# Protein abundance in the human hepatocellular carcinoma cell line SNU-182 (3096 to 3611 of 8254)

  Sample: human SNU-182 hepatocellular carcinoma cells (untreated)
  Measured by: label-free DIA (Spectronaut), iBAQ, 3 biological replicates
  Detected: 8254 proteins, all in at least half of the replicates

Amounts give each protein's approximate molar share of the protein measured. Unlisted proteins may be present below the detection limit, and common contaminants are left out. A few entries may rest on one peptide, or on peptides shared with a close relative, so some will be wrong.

MKI67: 16 ppm; GCSH: 16 ppm; ARB2A: 16 ppm; GSK3A: 16 ppm; SCARB2: 16 ppm; IMPDH1: 16 ppm; DHX16: 16 ppm; SPRYD4: 16 ppm.
USP11: 16 ppm; GOLGB1: 16 ppm; CFAP36: 16 ppm; FBXL18: 16 ppm; EIF2D: 16 ppm; DCTN6: 16 ppm; EXOC2: 16 ppm; GABPA: 16 ppm.
GSPT2: 16 ppm; GCFC2: 16 ppm; STAU2: 16 ppm; DNAAF5: 16 ppm; POSTN: 16 ppm; PTPN23: 16 ppm; ANTXR1: 16 ppm; IRF3: 16 ppm.
VMA22: 16 ppm; CDC42EP4: 16 ppm; UBE2Q1: 16 ppm; RAB41: 16 ppm; ABHD16A: 16 ppm; CCDC59: 16 ppm; PTGES2: 16 ppm; COMMD3: 16 ppm.
LARP4B: 16 ppm; ZNF593: 16 ppm; REPS1: 16 ppm; SMYD5: 16 ppm; DSCR9: 16 ppm, detected in 2 of 3; VRK2: 16 ppm; SRPK1: 16 ppm; UTP11: 16 ppm.
LENG1: 16 ppm; TOR1A: 16 ppm; F11R: 16 ppm; OSBPL8: 16 ppm; CDC123: 16 ppm; MARK2: 16 ppm; SYMPK: 16 ppm; COBLL1: 16 ppm.
BCL7C: 16 ppm; WRNIP1: 16 ppm; MAD1L1: 16 ppm; LARP7: 16 ppm; PRKCD: 16 ppm; QRICH1: 16 ppm; NOL9: 16 ppm; ARHGEF2: 16 ppm.
EIF1AY: 16 ppm; RABGGTB: 16 ppm; SGTB: 16 ppm; BPGM: 16 ppm; CNOT9: 16 ppm; PHF14: 16 ppm; ZNF638: 16 ppm; FAM83H: 16 ppm.
ACTR10: 16 ppm; ABT1: 16 ppm; DMAC1: 16 ppm; SUPV3L1: 16 ppm; SDHAF2: 16 ppm; COG1: 16 ppm; PALMD: 16 ppm; THEM6: 16 ppm.
MRPS10: 16 ppm; GNA13: 16 ppm; AIRIM: 16 ppm; JAGN1: 16 ppm; PPP6R3: 16 ppm; ATXN2: 15 ppm; SPART: 15 ppm; FLOT2: 15 ppm.
PPP2R5E: 15 ppm; NECAP1: 15 ppm; DHX8: 15 ppm; NRF1: 15 ppm; TANGO2: 15 ppm; LZTFL1: 15 ppm; MFN1: 15 ppm; CCDC9: 15 ppm.
ADK: 15 ppm; LEO1: 15 ppm; NIT1: 15 ppm; LIG3: 15 ppm; PRRC2A: 15 ppm; DCTN5: 15 ppm; PXN: 15 ppm; CNOT1: 15 ppm.
CEBPB: 15 ppm; STX17: 15 ppm; ISY1: 15 ppm; MGAT1: 15 ppm; ATG4B: 15 ppm; MAP2K6: 15 ppm; PLA2G4A: 15 ppm; DPM1: 15 ppm.
RNF181: 15 ppm; NSUN5: 15 ppm; IFT81: 15 ppm; SELENOF: 15 ppm; MBOAT7: 15 ppm; SCYL2: 15 ppm; EXOC1: 15 ppm; IBA57: 15 ppm.
HTRA2: 15 ppm; EPS8L1: 15 ppm; UBR4: 15 ppm; CUX1: 15 ppm; CDC42BPB: 15 ppm; ABI1: 15 ppm; NMNAT1: 15 ppm; LACTB: 15 ppm.
TNFAIP2: 15 ppm; PAK1IP1: 15 ppm; STK39: 15 ppm; RPF2: 15 ppm; DNAJB4: 15 ppm; PXMP2: 15 ppm; POLD1: 15 ppm; MRPL20: 15 ppm.
TSEN34: 15 ppm; SEPHS2: 15 ppm; CWC22: 15 ppm; LIMD2: 15 ppm; STK38: 15 ppm; H6PD: 15 ppm; ZNF346: 15 ppm; Mgu: 15 ppm.
GSTM1: 15 ppm; XRCC4: 15 ppm; FAM32A: 15 ppm; THOP1: 15 ppm; UBE3A: 15 ppm; DUSP12: 15 ppm; SNCG: 15 ppm; CAMK4: 15 ppm.
ALDH4A1: 15 ppm; STX6: 15 ppm; AGPAT1: 15 ppm; RRP8: 15 ppm; MRPL57: 15 ppm; DMTN: 15 ppm; TOMM6: 15 ppm; UBE2G1: 15 ppm.
BOD1: 15 ppm; ARK2N: 15 ppm; FNDC3B: 15 ppm; CDC42EP2: 15 ppm; COQ9: 15 ppm; MAPKAPK2: 15 ppm; IRS2: 15 ppm; USP15: 15 ppm.
NOC3L: 15 ppm; APIP: 15 ppm; ARHGEF7: 15 ppm; DHRS7: 15 ppm; MLF2: 15 ppm; GABARAP: 15 ppm; ULBP2: 15 ppm; STK26: 15 ppm.
CDH6: 15 ppm; HTRA1: 15 ppm; PIP5K1A: 15 ppm; NR2C2AP: 15 ppm; NOVA2: 15 ppm; NCAPD2: 15 ppm; EPS8L2: 15 ppm; ALDH3B1: 15 ppm.
NLE1: 15 ppm; TIMM17B: 15 ppm; VMA12: 15 ppm; PARN: 15 ppm; MYRF: 15 ppm; ISOC1: 15 ppm; NDUFA3: 15 ppm; COX19: 15 ppm.
ANLN: 15 ppm; NT5C3A: 15 ppm; CD44: 15 ppm; C2orf49: 15 ppm; BLOC1S3: 15 ppm; CANT1: 15 ppm; UBE4A: 14 ppm; B4GALT1: 14 ppm.
MAP7D2: 14 ppm; GLYR1: 14 ppm; HIF1AN: 14 ppm; MT-ATP6: 14 ppm; RPIA: 14 ppm; STAM: 14 ppm; UTP3: 14 ppm; ERGIC3: 14 ppm.
TAMM41: 14 ppm; SMARCA2: 14 ppm; DSG2: 14 ppm; PPWD1: 14 ppm; MED20: 14 ppm; DHX37: 14 ppm; CREG1: 14 ppm; SAMHD1: 14 ppm.
KIAA2013: 14 ppm; SPAG7: 14 ppm; C11orf68: 14 ppm; PROSER2: 14 ppm; MOB2: 14 ppm; RAC2: 14 ppm; DDX3Y: 14 ppm; MRC2: 14 ppm.
DYNLT3: 14 ppm; RNF20: 14 ppm; THUMPD1: 14 ppm; NUP50: 14 ppm; WIPF2: 14 ppm; S100A4: 14 ppm; NEMF: 14 ppm; EFNB2: 14 ppm.
IFI16: 14 ppm; PEG10: 14 ppm; DOCK7: 14 ppm; COL4A1: 14 ppm; SRRM1: 14 ppm; TRUB1: 14 ppm; EFNB1: 14 ppm; UTP25: 14 ppm.
MSI1: 14 ppm; RAB24: 14 ppm; CADM1: 14 ppm; TGFB1: 14 ppm; CBL: 14 ppm; METTL5: 14 ppm; SKIC3: 14 ppm; SLC4A1AP: 14 ppm.
HSP90AA5P: 14 ppm, detected in 2 of 3; GBA1: 14 ppm; FUCA2: 14 ppm; PCYT2: 14 ppm; SDC4: 14 ppm; CRNKL1: 14 ppm; VPS11: 14 ppm; IL1RAP: 14 ppm.
PEX11B: 14 ppm; RAB11FIP5: 14 ppm; ARHGAP18: 14 ppm; BRD4: 14 ppm; PIP4K2A: 14 ppm; HECTD1: 14 ppm; MTHFS: 14 ppm; PET100: 14 ppm.
UBL7: 14 ppm; DOCK9: 14 ppm; AARS2: 14 ppm; ACSS3: 14 ppm; COA7: 14 ppm; EPS15: 14 ppm; ALG2: 14 ppm; MICOS10: 14 ppm.
TRMT61A: 14 ppm; CD55: 14 ppm; OTULIN: 14 ppm; BMS1: 14 ppm; MAGOH: 14 ppm; POGZ: 14 ppm; FECH: 14 ppm; RABGAP1: 14 ppm.
LOX: 14 ppm; AMACR: 14 ppm; UBE4B: 14 ppm; POMK: 14 ppm; TCP11L1: 14 ppm; SPIN1: 14 ppm; STAG2: 14 ppm; ATXN7L3B: 14 ppm.
DHX36: 14 ppm; EEPD1: 14 ppm; TBC1D10B: 14 ppm; GLE1: 14 ppm; AHCTF1: 14 ppm; NCSTN: 14 ppm; CCNK: 14 ppm; AQR: 14 ppm.
RALBP1: 14 ppm; SMARCD3: 14 ppm; USE1: 14 ppm; ATP6V1H: 14 ppm; NXT1: 14 ppm; SDSL: 14 ppm; HBS1L: 14 ppm; HACL1: 14 ppm.
SENP3: 14 ppm; GNAQ: 14 ppm; MAPRE2: 14 ppm; WLS: 14 ppm; ADH6: 14 ppm; PHLDA1: 13 ppm; PWP2: 13 ppm; TAF9: 13 ppm.
PVR: 13 ppm; TMEM132A: 13 ppm; DNTTIP2: 13 ppm; CGGBP1: 13 ppm; NFKB2: 13 ppm; SIL1: 13 ppm; UBE2E1: 13 ppm; TBL1XR1: 13 ppm.
FADS1: 13 ppm; AFG2B: 13 ppm; CNOT2: 13 ppm; ORMDL3: 13 ppm; WFS1: 13 ppm; RPP25L: 13 ppm; CCDC71L: 13 ppm; MRPS30: 13 ppm.
HIKESHI: 13 ppm; RBMS2: 13 ppm; BCAR1: 13 ppm; TSPAN31: 13 ppm; SMG9: 13 ppm; STING1: 13 ppm; PRUNE1: 13 ppm; DNAAF10: 13 ppm.
GBF1: 13 ppm; ARSB: 13 ppm; CD248: 13 ppm; DCTD: 13 ppm; RRP7A: 13 ppm; ELOF1: 13 ppm; FLAD1: 13 ppm; NAA30: 13 ppm.
TBC1D5: 13 ppm; SYNJ2: 13 ppm; MBLAC2: 13 ppm; EXOC5: 13 ppm; CELF2: 13 ppm; EPB41L1: 13 ppm; ATG5: 13 ppm; RING1: 13 ppm.
RRAGB: 13 ppm; KTI12: 13 ppm; DIP2B: 13 ppm; DICER1: 13 ppm; GOLM1: 13 ppm; POLD2: 13 ppm; RHOT1: 13 ppm; BACC1: 13 ppm.
CDK7: 13 ppm; WDR43: 13 ppm; VASN: 13 ppm; PBK: 13 ppm; GTF3C3: 13 ppm; REXO4: 13 ppm; ELOVL5: 13 ppm; SLFN11: 13 ppm.
CLCC1: 13 ppm; PRKAB1: 13 ppm; TBC1D17: 13 ppm; KCTD5: 13 ppm; BGN: 13 ppm; CEP43: 13 ppm; MBNL2: 13 ppm; SMARCA4: 13 ppm.
NKIRAS2: 13 ppm; RPUSD3: 13 ppm; HOOK3: 13 ppm; KIRREL1: 13 ppm; MAX: 13 ppm; DCAKD: 13 ppm; LRRFIP2: 13 ppm; RBM15: 13 ppm.
PPL: 13 ppm; CA8: 13 ppm; UBXN6: 13 ppm; CASP3: 13 ppm; CHMP6: 13 ppm; PCCA: 13 ppm; SNX7: 13 ppm; RAB27A: 13 ppm.
MPI: 13 ppm; MTMR6: 13 ppm; AMFR: 13 ppm; GATAD2A: 13 ppm; AP1S1: 13 ppm; PTER: 13 ppm; MTA1: 13 ppm; RAB9A: 13 ppm.
CCDC93: 13 ppm; PPP2R1B: 13 ppm; NCKAP1: 13 ppm; UCKL1: 13 ppm; FBXO4: 13 ppm; RNASEH2B: 13 ppm; LGALSL: 13 ppm; ASAH1: 13 ppm.
NCAM1: 13 ppm; PPAN: 13 ppm; GPALPP1: 13 ppm; POLR2A: 13 ppm; LPCAT1: 13 ppm; SEMA4C: 13 ppm; ABCB7: 13 ppm; OPA3: 13 ppm.
NCBP3: 13 ppm; RTN4IP1: 13 ppm; TNS1: 13 ppm; MRPS12: 13 ppm; SZRD1: 12 ppm; RHPN2: 12 ppm; RAB31: 12 ppm; CRAT: 12 ppm.
STOM: 12 ppm; PSMG4: 12 ppm; PRPF38B: 12 ppm; ELP3: 12 ppm; FAM114A2: 12 ppm; CIAO2A: 12 ppm; PTGFRN: 12 ppm; UBQLN2: 12 ppm.
CBX8: 12 ppm; ZC3HC1: 12 ppm; PPT2: 12 ppm; CC2D1B: 12 ppm; C6orf132: 12 ppm; FBXO7: 12 ppm; UTRN: 12 ppm; DHPS: 12 ppm.
AGO2: 12 ppm; ZNF706: 12 ppm; SMPD4: 12 ppm; TBC1D9B: 12 ppm; PDS5B: 12 ppm; ST3GAL1: 12 ppm; STX18: 12 ppm; PC: 12 ppm.
PRKCA: 12 ppm; NACC1: 12 ppm; BCL7B: 12 ppm; MCMBP: 12 ppm; URI1: 12 ppm; PPIP5K2: 12 ppm; BICD2: 12 ppm; ZC3H11A: 12 ppm.
THEM4: 12 ppm; NMRAL1: 12 ppm; TMEM68: 12 ppm; CHAMP1: 12 ppm; ARAP1: 12 ppm; TBCEL: 12 ppm; SPC25: 12 ppm; CADM4: 12 ppm.
IL18R1: 12 ppm; NARS2: 12 ppm; RDH10: 12 ppm; TRADD: 12 ppm; GRK2: 12 ppm; RPS4Y1: 12 ppm; UBE3C: 12 ppm; RIOK2: 12 ppm.
RSL24D1: 12 ppm; RBBP5: 12 ppm; CDC40: 12 ppm; SPECC1L: 12 ppm; CAPN7: 12 ppm; ASH2L: 12 ppm; CPSF4: 12 ppm; CWC27: 12 ppm.
SMARCC2: 12 ppm; MACF1: 12 ppm; JUNB: 12 ppm; CCNB1: 12 ppm; MYL9: 12 ppm; CLP1: 12 ppm; ARHGDIB: 12 ppm; VPS33B: 12 ppm.
NSUN4: 12 ppm; RGS10: 12 ppm; RWDD4: 12 ppm; CCDC85C: 12 ppm; LANCL2: 12 ppm; ISCU: 12 ppm; ITGA2: 12 ppm; LARS2: 12 ppm.
HSF1: 12 ppm; QTRT2: 12 ppm; MMTAG2: 12 ppm; POM121C: 12 ppm; PHKG2: 12 ppm; ANXA13: 12 ppm; AXL: 12 ppm; WIPI2: 12 ppm.
APPL2: 12 ppm; LIMCH1: 12 ppm; APP: 12 ppm; GIT1: 12 ppm; PPP1R12C: 12 ppm; WDR46: 12 ppm; SELENOM: 12 ppm; RIPK1: 12 ppm.
TEX10: 12 ppm; GINS3: 12 ppm; POP7: 12 ppm; ARPIN: 12 ppm; RAB6B: 12 ppm; MAGEA4: 12 ppm; TELO2: 12 ppm; MYO1A: 12 ppm.
LRWD1: 12 ppm; ZFYVE16: 12 ppm; ALG1: 12 ppm; FHIP2A: 12 ppm.